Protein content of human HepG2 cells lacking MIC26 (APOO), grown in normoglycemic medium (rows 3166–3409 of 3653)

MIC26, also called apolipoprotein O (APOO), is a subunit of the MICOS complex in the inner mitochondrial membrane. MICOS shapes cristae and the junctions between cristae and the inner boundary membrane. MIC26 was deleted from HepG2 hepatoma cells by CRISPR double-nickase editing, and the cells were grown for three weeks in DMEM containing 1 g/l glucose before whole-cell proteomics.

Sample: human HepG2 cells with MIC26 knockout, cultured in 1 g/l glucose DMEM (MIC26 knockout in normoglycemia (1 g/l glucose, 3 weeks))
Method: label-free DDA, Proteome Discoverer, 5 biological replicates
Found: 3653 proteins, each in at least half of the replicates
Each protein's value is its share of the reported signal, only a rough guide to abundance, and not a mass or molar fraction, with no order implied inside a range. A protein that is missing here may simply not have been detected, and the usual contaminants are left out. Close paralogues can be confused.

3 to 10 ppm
ABCB8 (Mitochondrial potassium channel ATP-binding subunit) [Q9NUT2]
ABLIM1 (Actin-binding LIM protein 1) [O14639]
ACAD10 (Acyl-CoA dehydrogenase family member 10) [Q6JQN1]
AFF4 (AF4/FMR2 family member 4) [Q9UHB7]
AGO2 (Protein argonaute-2) [Q9UKV8]
AGPAT1 (1-acyl-sn-glycerol-3-phosphate acyltransferase alpha) [Q99943]
ANK1 (Ankyrin-1) [P16157]
ANKLE2 (Ankyrin repeat and LEM domain-containing protein 2) [Q86XL3]
ANO6 (Anoctamin-6) [Q4KMQ2]
AP1M2 (AP-1 complex subunit mu-2) [Q9Y6Q5]
ARL6IP4 (ADP-ribosylation factor-like protein 6-interacting protein 4) [Q66PJ3]
ARPC1A (Actin-related protein 2/3 complex subunit 1A) [Q92747]
ATAD1 (Outer mitochondrial transmembrane helix translocase) [Q8NBU5]
ATG4B (Cysteine protease ATG4B) [Q9Y4P1]
BABAM1 (BRISC and BRCA1-A complex member 1) [Q9NWV8]
BACC1 (BPTF-associated chromatin complex component 1) [Q8IXM2]
BRI3BP (BRI3-binding protein) [Q8WY22]
BTAF1 (TATA-binding protein-associated factor 172) [O14981]
C17orf75 (Protein Njmu-R1) [Q9HAS0]
C1orf226 (Uncharacterized protein C1orf226) [A1L170]
CA5A (Carbonic anhydrase 5A, mitochondrial) [P35218]
CC2D1A (Coiled-coil and C2 domain-containing protein 1A) [Q6P1N0]
CCDC12 (Coiled-coil domain-containing protein 12) [Q8WUD4]
CDC42EP1 (Cdc42 effector protein 1) [Q00587]
CHLSN (Protein cholesin) [Q9BRJ6]
CNTNAP1 (Contactin-associated protein 1) [P78357]
COG5 (Conserved oligomeric Golgi complex subunit 5) [Q9UP83]
CORO7 (Coronin-7) [P57737]
CRLF1 (Cytokine receptor-like factor 1) [O75462]
CTDP1 (RNA polymerase II subunit A C-terminal domain phosphatase) [Q9Y5B0]
DCP1A (mRNA-decapping enzyme 1A) [Q9NPI6]
DDX10 (Probable ATP-dependent RNA helicase DDX10) [Q13206]
DIAPH1 (Protein diaphanous homolog 1) [O60610]
DICER1 (Endoribonuclease Dicer) [Q9UPY3]
DNAJB12 (DnaJ homolog subfamily B member 12) [Q9NXW2]
DNAJC12 (DnaJ homolog subfamily C member 12) [Q9UKB3]
DRG2 (Developmentally-regulated GTP-binding protein 2) [P55039]
EIF2D (Eukaryotic translation initiation factor 2D) [P41214]
EIF4E2 (Eukaryotic translation initiation factor 4E type 2) [O60573]
EIF4G3 (Eukaryotic translation initiation factor 4 gamma 3) [O43432]
ELF1 (ETS-related transcription factor Elf-1) [P32519]
ERLEC1 (Endoplasmic reticulum lectin 1) [Q96DZ1]
EXOC8 (Exocyst complex component 8) [Q8IYI6]
FAM151A (Protein FAM151A) [Q8WW52]
FIS1 (Mitochondrial fission 1 protein) [Q9Y3D6]
FOXP1 (Forkhead box protein P1) [Q9H334]
FUCA2 (Plasma alpha-L-fucosidase) [Q9BTY2]
GAK (Cyclin-G-associated kinase) [O14976]
GATB (Glutamyl-tRNA(Gln) amidotransferase subunit B, mitochondrial) [O75879]
GCFC2 (Intron Large complex component GCFC2) [P16383]
GFUS (GDP-L-fucose synthase) [Q13630]
GLMN (Glomulin) [Q92990]
GNE (Bifunctional UDP-N-acetylglucosamine 2-epimerase/N-acetylmannosamine kinase) [Q9Y223]
GPAM (Glycerol-3-phosphate acyltransferase 1, mitochondrial) [Q9HCL2]
GPATCH8 (G patch domain-containing protein 8) [Q9UKJ3]
GPR89B (Golgi pH regulator B) [P0CG08]
GTF2E1 (General transcription factor IIE subunit 1) [P29083]
H2AC21 (Histone H2A type 2-B) [Q8IUE6]
HCCS (Holocytochrome c-type synthase) [P53701]
IDH3G (Isocitrate dehydrogenase [NAD] subunit gamma, mitochondrial) [P51553]
INF2 (Inverted formin-2) [Q27J81]
INTS3 (Integrator complex subunit 3) [Q68E01]
INTS5 (Integrator complex subunit 5) [Q6P9B9]
IRF2BP1 (Interferon regulatory factor 2-binding protein 1) [Q8IU81]
ITGB5 (Integrin beta-5) [P18084]
ITSN2 (Intersectin-2) [Q9NZM3]
KCMF1 (E3 ubiquitin-protein ligase KCMF1) [Q9P0J7]
M6PR (Cation-dependent mannose-6-phosphate receptor) [P20645]
MALT1 (Mucosa-associated lymphoid tissue lymphoma translocation protein 1) [Q9UDY8]
MAN1A2 (Mannosyl-oligosaccharide 1,2-alpha-mannosidase IB) [O60476]
MON2 (Protein MON2 homolog) [Q7Z3U7]
MPG (DNA-3-methyladenine glycosylase) [P29372]
MRPL34 (Large ribosomal subunit protein bL34m) [Q9BQ48]
MRPS21 (Small ribosomal subunit protein bS21m) [P82921]
MTMR12 (Myotubularin-related protein 12) [Q9C0I1]
MYL3 (Myosin light chain 3) [P08590]
MYO1A (Unconventional myosin-Ia) [Q9UBC5]
NCAPD2 (Condensin complex subunit 1) [Q15021]
NDUFA11 (NADH dehydrogenase [ubiquinone] 1 alpha subcomplex subunit 11) [Q86Y39]
NHLRC2 (NHL repeat-containing protein 2) [Q8NBF2]
NHSL1 (NHS-like protein 1) [Q5SYE7]
NKTR (NK-tumor recognition protein) [P30414]
NLE1 (Notchless protein homolog 1) [Q9NVX2]
NME6 (Nucleoside diphosphate kinase 6) [O75414]
NOMO1 (BOS complex subunit NOMO1) [Q15155]
NRM (Nurim) [Q8IXM6]
NSA2 (Ribosome biogenesis protein NSA2 homolog) [O95478]
NT5DC1 (5'-nucleotidase domain-containing protein 1) [Q5TFE4]
ODR4 (Protein odr-4 homolog) [Q5SWX8]
PABPC3 (Polyadenylate-binding protein 3) [Q9H361]
PAK1 (Serine/threonine-protein kinase PAK 1) [Q13153]
PARS2 (Probable proline--tRNA ligase, mitochondrial) [Q7L3T8]
PBXIP1 (Pre-B-cell leukemia transcription factor-interacting protein 1) [Q96AQ6]
PIH1D1 (PIH1 domain-containing protein 1) [Q9NWS0]
PKP4 (Plakophilin-4) [Q99569]
PLCB1 (1-phosphatidylinositol 4,5-bisphosphate phosphodiesterase beta-1) [Q9NQ66]
PML (Protein PML) [P29590]
POGLUT1 (Protein O-glucosyltransferase 1) [Q8NBL1]
POGLUT3 (Protein O-glucosyltransferase 3) [Q7Z4H8]
PPOX (Protoporphyrinogen oxidase) [P50336]
PPP4R3A (Serine/threonine-protein phosphatase 4 regulatory subunit 3A) [Q6IN85]
PROX1 (Prospero homeobox protein 1) [Q92786]
PRPSAP2 (Phosphoribosyl pyrophosphate synthase-associated protein 2) [O60256]
PTK2 (Focal adhesion kinase 1) [Q05397]
PTPMT1 (Phosphatidylglycerophosphatase and protein-tyrosine phosphatase 1) [Q8WUK0]
Q1RMK2 ((Bos taurus) IGHM protein)
RAB11A (Ras-related protein Rab-11A) [P62491]
RAMAC (RNA guanine-N7 methyltransferase activating subunit) [Q9BTL3]
RAP1GDS1 (Rap1 GTPase-GDP dissociation stimulator 1) [P52306]
RCC1L (RCC1-like G exchanging factor-like protein) [Q96I51]
RCOR1 (REST corepressor 1) [Q9UKL0]
RELL1 (RELT-like protein 1) [Q8IUW5]
RIOX2 (Ribosomal oxygenase 2) [Q8IUF8]
RRM1 (Ribonucleoside-diphosphate reductase large subunit) [P23921]
RSF1 (Remodeling and spacing factor 1) [Q96T23]
SCAF4 (SR-related and CTD-associated factor 4) [O95104]
SCFD2 (Sec1 family domain-containing protein 2) [Q8WU76]
SEPTIN8 (Septin-8) [Q92599]
SETD1A (Histone-lysine N-methyltransferase SETD1A) [O15047]
SLC27A2 (Long-chain fatty acid transport protein 2) [O14975]
SLC7A1 (High affinity cationic amino acid transporter 1) [P30825]
SLX9 (Ribosome biogenesis protein SLX9 homolog) [Q9NSI2]
SMAP1 (Stromal membrane-associated protein 1) [Q8IYB5]
SMPD4 (Sphingomyelin phosphodiesterase 4) [Q9NXE4]
SOWAHC (Ankyrin repeat domain-containing protein SOWAHC) [Q53LP3]
SP3 (Transcription factor Sp3) [Q02447]
SPATA20 (Spermatogenesis-associated protein 20) [Q8TB22]
SPTLC3 (Serine palmitoyltransferase 3) [Q9NUV7]
STK11IP (Serine/threonine-protein kinase 11-interacting protein) [Q8N1F8]
STX16 (Syntaxin-16) [O14662]
TAF6 (Transcription initiation factor TFIID subunit 6) [P49848]
TAGLN (Transgelin) [Q01995]
TARBP2 (RISC-loading complex subunit TARBP2) [Q15633]
TCAF1 (TRPM8 channel-associated factor 1) [Q9Y4C2]
TGM2 (Protein-glutamine gamma-glutamyltransferase 2) [P21980]
TMEM201 (Transmembrane protein 201) [Q5SNT2]
TMEM222 (Transmembrane protein 222) [Q9H0R3]
TMX4 (Thioredoxin-related transmembrane protein 4) [Q9H1E5]
TOP2A (DNA topoisomerase 2-alpha) [P11388]
TUBGCP3 (Gamma-tubulin complex component 3) [Q96CW5]
TXNDC11 (Thioredoxin domain-containing protein 11) [Q6PKC3]
UBP1 (Upstream-binding protein 1) [Q9NZI7]
UQCRH (Cytochrome b-c1 complex subunit 6, mitochondrial) [P07919]
USP11 (Ubiquitin carboxyl-terminal hydrolase 11) [P51784]
USP19 (Ubiquitin carboxyl-terminal hydrolase 19) [O94966]
VPS18 (Vacuolar protein sorting-associated protein 18 homolog) [Q9P253]
VPS51 (Vacuolar protein sorting-associated protein 51 homolog) [Q9UID3]
WARS2 (Tryptophan--tRNA ligase, mitochondrial) [Q9UGM6]
WDR3 (WD repeat-containing protein 3) [Q9UNX4]
WDR82 (WD repeat-containing protein 82) [Q6UXN9]
YY1 (Transcriptional repressor protein YY1) [P25490]

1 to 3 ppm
ABITRAM (Protein Abitram) [Q9NX38]
ACTR1B (Beta-centractin) [P42025]
AFG2B (ATPase family gene 2 protein homolog B) [Q9BVQ7]
AHCTF1 (Protein ELYS) [Q8WYP5]
AMACR (Alpha-methylacyl-CoA racemase) [Q9UHK6]
ANAPC4 (Anaphase-promoting complex subunit 4) [Q9UJX5]
ANTXR2 (Anthrax toxin receptor 2) [P58335]
CDC42BPB (Serine/threonine-protein kinase MRCK beta) [Q9Y5S2]
CDIP1 (Cell death-inducing p53-target protein 1) [Q9H305]
CEP131 (Centrosomal protein of 131 kDa) [Q9UPN4]
COG4 (Conserved oligomeric Golgi complex subunit 4) [Q9H9E3]
COPS7A (COP9 signalosome complex subunit 7a) [Q9UBW8]
CORO2A (Coronin-2A) [Q92828]
CSK (Tyrosine-protein kinase CSK) [P41240]
CYFIP2 (Cytoplasmic FMR1-interacting protein 2) [Q96F07]
DAXX (Death domain-associated protein 6) [Q9UER7]
DCAF7 (DDB1- and CUL4-associated factor 7) [P61962]
DDO (D-aspartate oxidase) [Q99489]
DDX49 (Probable ATP-dependent RNA helicase DDX49) [Q9Y6V7]
DDX51 (ATP-dependent RNA helicase DDX51) [Q8N8A6]
DHTKD1 (2-oxoadipate dehydrogenase complex component E1) [Q96HY7]
DHX33 (ATP-dependent RNA helicase DHX33) [Q9H6R0]
DHX8 (ATP-dependent RNA helicase DHX8) [Q14562]
DSC2 (Desmocollin-2) [Q02487]
FBXO7 (F-box only protein 7) [Q9Y3I1]
FNBP4 (Formin-binding protein 4) [Q8N3X1]
FUCA1 (Tissue alpha-L-fucosidase) [P04066]
GALK2 (N-acetylgalactosamine kinase) [Q01415]
GATD1 (Glutamine amidotransferase-like class 1 domain-containing protein 1) [Q8NB37]
GYS1 (Glycogen [starch] synthase, muscle) [P13807]
H3-3A (Histone H3.3) [P84243]
HDAC6 (Protein deacetylase HDAC6) [Q9UBN7]
HDDC3 (Guanosine-3',5'-bis(diphosphate) 3'-pyrophosphohydrolase MESH1) [Q8N4P3]
HKDC1 (Hexokinase HKDC1) [Q2TB90]
IFRD1 (Interferon-related developmental regulator 1) [O00458]
IRF2BPL (Probable E3 ubiquitin-protein ligase IRF2BPL) [Q9H1B7]
KIAA1217 (Sickle tail protein homolog) [Q5T5P2]
KLC2 (Kinesin light chain 2) [Q9H0B6]
LARP7 (La-related protein 7) [Q4G0J3]
LGR4 (Leucine-rich repeat-containing G-protein coupled receptor 4) [Q9BXB1]
LLGL1 (Lethal(2) giant larvae protein homolog 1) [Q15334]
LSM14B (Protein LSM14 homolog B) [Q9BX40]
LYRM7 (Complex III assembly factor LYRM7) [Q5U5X0]
MAX (Protein max) [P61244]
MCM3AP (Germinal-center associated nuclear protein) [O60318]
MDC1 (Mediator of DNA damage checkpoint protein 1) [Q14676]
MLXIPL (Carbohydrate-responsive element-binding protein) [Q9NP71]
MPV17 (Mitochondrial inner membrane protein Mpv17) [P39210]
MRS2 (Magnesium transporter MRS2 homolog, mitochondrial) [Q9HD23]
NFAT5 (Nuclear factor of activated T-cells 5) [O94916]
NFKB1 (Nuclear factor NF-kappa-B p105 subunit) [P19838]
NOL3 (Nucleolar protein 3) [O60936]
NUP58 (Nucleoporin p58/p45) [Q9BVL2]
PDCD2L (Programmed cell death protein 2-like) [Q9BRP1]
PHC3 (Polyhomeotic-like protein 3) [Q8NDX5]
PHF14 (PHD finger protein 14) [O94880]
PLBD2 (Putative phospholipase B-like 2) [Q8NHP8]
PNKP (Bifunctional polynucleotide phosphatase/kinase) [Q96T60]
PNPLA6 (Patatin-like phospholipase domain-containing protein 6) [Q8IY17]
POU2F1 (POU domain, class 2, transcription factor 1) [P14859]
PPP6R1 (Serine/threonine-protein phosphatase 6 regulatory subunit 1) [Q9UPN7]
PPWD1 (Peptidylprolyl isomerase domain and WD repeat-containing protein 1) [Q96BP3]
PUDP (Pseudouridine-5'-phosphatase) [Q08623]
RAB8B (Ras-related protein Rab-8B) [Q92930]
RAF1 (RAF proto-oncogene serine/threonine-protein kinase) [P04049]
RAI14 (Ankycorbin) [Q9P0K7]
RAP2C (Ras-related protein Rap-2c) [Q9Y3L5]
RPL26L1 (Ribosomal protein uL24-like) [Q9UNX3]
RTN4IP1 (NAD(P)H oxidoreductase RTN4IP1, mitochondrial) [Q8WWV3]
SCAF1 (Splicing factor, arginine/serine-rich 19) [Q9H7N4]
SDR39U1 (Epimerase family protein SDR39U1) [Q9NRG7]
SEC14L2 (SEC14-like protein 2) [O76054]
SESN2 (Sestrin-2) [P58004]
SH3BP4 (SH3 domain-binding protein 4) [Q9P0V3]
SHBG (Sex hormone-binding globulin) [P04278]
SLC4A7 (Sodium bicarbonate cotransporter 3) [Q9Y6M7]
SMAD5 (Mothers against decapentaplegic homolog 5) [Q99717]
SNX30 (Sorting nexin-30) [Q5VWJ9]
STX18 (Syntaxin-18) [Q9P2W9]
SYF2 (Pre-mRNA-splicing factor SYF2) [O95926]
SYNE1 (Nesprin-1) [Q8NF91]
SYNE3 (Nesprin-3) [Q6ZMZ3]
THYN1 (Thymocyte nuclear protein 1) [Q9P016]
TIMM22 (Mitochondrial import inner membrane translocase subunit Tim22) [Q9Y584]
TIMM23 (Mitochondrial import inner membrane translocase subunit Tim23) [O14925]
TMEM106B (Transmembrane protein 106B) [Q9NUM4]
TRMT5 (tRNA (guanine(37)-N(1))-methyltransferase) [Q32P41]
WDR6 (tRNA (34-2'-O)-methyltransferase regulator WDR6) [Q9NNW5]
YIPF1 (Protein YIPF1) [Q9Y548]
YTHDF1 (YTH domain-containing family protein 1) [Q9BYJ9]
ZCCHC17 (Zinc finger CCHC domain-containing protein 17) [Q9NP64]
ZDHHC5 (Palmitoyltransferase ZDHHC5) [Q9C0B5]
ZNF346 (Zinc finger protein 346) [Q9UL40]